TG 18:1_20:4_20:4

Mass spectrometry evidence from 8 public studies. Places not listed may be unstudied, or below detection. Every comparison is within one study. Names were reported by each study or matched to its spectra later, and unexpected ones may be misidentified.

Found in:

bone (Homo sapiens) — 1 study
HCT116 spheroids (Homo sapiens) — 1 study
HT-29 spheroids (Homo sapiens) — 1 study
blood plasma (Homo sapiens) — 1 study
dorsolateral prefrontal cortex (Homo sapiens) — 1 study
brain (Mus musculus) — 1 study
lung (Mus musculus) — 1 study
lung (Mus musculus with Mycobacterium tuberculosis) — 1 study
blood plasma (Mus musculus) — 1 study
bone marrow-derived macrophages (Mus musculus) — 1 study

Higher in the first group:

diabetic kidney disease vs healthy control, in blood plasma of adult human donors: 1.5x (n=15)
LPS plus IFNγ vs untreated, in bone marrow-derived macrophages from mice: 1.9x (n=4)
cerulenin (IC50, 48 h) vs control, in human HCT 116 colorectal cancer spheroids: 1.5x (n=5)

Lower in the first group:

12 weeks after Mycobacterium tuberculosis infection vs uninfected, in lung of adult female BALB/c mice: 1.6x (n=5)